GABPB2 GA-binding protein subunit beta-2, Homo sapiens

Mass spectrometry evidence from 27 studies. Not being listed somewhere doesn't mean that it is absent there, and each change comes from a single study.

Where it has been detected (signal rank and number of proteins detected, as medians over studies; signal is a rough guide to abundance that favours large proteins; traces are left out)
fibroblasts (Homo sapiens with Human betaherpesvirus 5) | rank 3700 of 6900 (1 study)
HCT116 cells | rank 4300 of 9000 (1 study)
NCI-H929 cells | rank 4300 of 8500 (1 study)
HEK293 cells | rank 4400 of 7700 (2 studies, 4000 to 4800)
T-ALL cells | rank 4400 of 7500 (1 study)
iPSC-derived macrophages | rank 5000 of 9100 (1 study)
HEK293T cells | rank 4500 of 7000 (1 study)
fibroblasts | rank 4700 of 6800 (1 study)
MV4-11 cells | rank 4900 of 7400 (1 study)
A375 cells | rank 5500 of 9000 (1 study)
JJN-3 cells | rank 5500 of 8400 (1 study)
22Rv1 cells | rank 5100 of 7300 (1 study)
colorectal tumor | rank 6200 of 10000 (1 study)
prostate cancer cells | rank 6300 of 9600 (1 study)

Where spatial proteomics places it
nucleus | NCI-H1568 cells, NCI-H1975 cells, NCI-H2009 cells, HEK293 cells
nucleosol | HCC827 cells, MCF7 cells, NCI-H322 cells

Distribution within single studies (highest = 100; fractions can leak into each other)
HCC1187 cells 100, MCF7 cells 64, HCC70 cells 63, HCC1569 cells 54, down to HCC1937 cells 40
HCC1599 cells 100, MDA-MB-468 cells 76, MDA-MB-453 cells 63, MDA-MB-231 cells 51, down to HCC1937 cells 31
P12-ICHIKAWA cells 100, MOLT-3 cells 87, COG-LL-317 cells 81, COG-LL-394h cells 76, down to BE-13 cells 22

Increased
human HL-60 acute myeloid leukemia cells; venetoclax-azacitidine resistant subline vs parental: 2.1x (n=4)
H9 human embryonic stem cells differentiating into induced neurons by NGN2 induction; day 1 vs day 0 of neuronal differentiation: 1.4x (n=2)
H9 human embryonic stem cells differentiating into induced neurons by NGN2 induction; day 2 vs day 0 of neuronal differentiation: 1.7x (n=2)
H9 human embryonic stem cells differentiating into induced neurons by NGN2 induction; day 4 vs day 0 of neuronal differentiation: 2.3x (n=2)
H9 human embryonic stem cells differentiating into induced neurons by NGN2 induction; day 6 vs day 0 of neuronal differentiation: 2.4x (n=2); this study has 3 more such comparisons
human SEM B-cell acute lymphoblastic leukemia cells carrying an auxin-inducible degron on CTCF; CTCF degradation by IAA (48 h) vs untreated: 1.3x (n=3)

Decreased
primary B cells isolated from human peripheral blood and cultured; EBV infection (2 days) vs uninfected: 1.8x (n=3)
primary B cells isolated from human peripheral blood and cultured; EBV infection (4 days) vs uninfected: 2.3x (n=3)
primary B cells isolated from human peripheral blood and cultured; EBV infection (14 days) vs uninfected: 3.1x (n=3)
primary B cells isolated from human peripheral blood and cultured; EBV infection (28 days) vs uninfected: 2.3x (n=3)
human MCF7 breast cancer cells; long-term estrogen-deprived (LTED) vs parental, both serum-starved and unstimulated: quantified only in parental 0 min (n=3)
human PSN1 pancreatic cancer cells; JNJ-64619178 plus indisulam (96 h) vs DMSO: 1.8x (n=8)
human SW1222 colorectal cancer cells; acidic pH 6.4 vs pH 7.4, both in hypoxia: 2.3x (n=3)
tissue-engineered human veins; reconditioning with whole blood vs decellularized: 1.4x (n=15)

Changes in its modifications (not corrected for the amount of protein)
K341 acetylation (Q8TAK5): human HAP1 cells; MS-275 (3 µM, 24 h) vs untreated: 1.7x lower (n=3)
K341 acetylation (Q8TAK5): human HAP1 cells; HDAC3 knockout with catalytically inactive HDAC3 vs wild type: 1.7x lower (n=3)